**NCU00273, Nuclear pore complex subunit Nup192, Neurospora crassa [Q7RZU0]**

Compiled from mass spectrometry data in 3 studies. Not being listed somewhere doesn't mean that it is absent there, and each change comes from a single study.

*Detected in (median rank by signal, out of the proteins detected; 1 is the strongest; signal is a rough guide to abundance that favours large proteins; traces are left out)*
* conidia  rank 620 of 3600 (1 study)
* cultured cells  rank 860 of 3200 (2 studies, 780 to 940)
* mycelium  rank 1000 of 3600 (1 study)